## Zinc finger protein, putative (PF3D7_0522900) in Plasmodium falciparum [Q8I3N4]

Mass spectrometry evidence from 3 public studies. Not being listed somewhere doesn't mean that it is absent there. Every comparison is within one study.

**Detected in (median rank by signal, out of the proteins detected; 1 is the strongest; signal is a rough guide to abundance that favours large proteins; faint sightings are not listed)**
* cultured cells; #2100 of 4100 (1 study)
* gametocytes; #2500 of 4300 (1 study)

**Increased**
* Plasmodium falciparum IGP2 gametocytes in cultured human red blood cells | DPL deletion vs wild type, day 6 | 2.2x (n=4)
* Plasmodium falciparum IGP2 gametocytes in cultured human red blood cells | DPL deletion vs wild type, day 9 | 1.6x (n=4)

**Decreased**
* Plasmodium falciparum parasites in cultured human red blood cells, whole cell lysate | GID2 knockout vs wild type | 1.6x (n=5)
* Plasmodium falciparum gametocytes in cultured human red blood cells | GD1 knockout vs wild type, day 3 | 2.2x (n=5)
* Plasmodium falciparum gametocytes in cultured human red blood cells | GD1 knockout vs wild type, day 5 | 2.9x (n=5)

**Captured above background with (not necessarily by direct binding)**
* streptavidin pull-downs from Plasmodium falciparum NF54 gametocytes | Md1-TurboID with biotin vs untagged wild type | quantified only in Md1-TurboID +biotin (n=3)
* streptavidin pull-downs from Plasmodium falciparum 3D7-iGP stage III gametocytes grown in human erythrocytes | SPM3-BirA*-GFP pull-down vs parental control pull-down | 2.4x (n=3)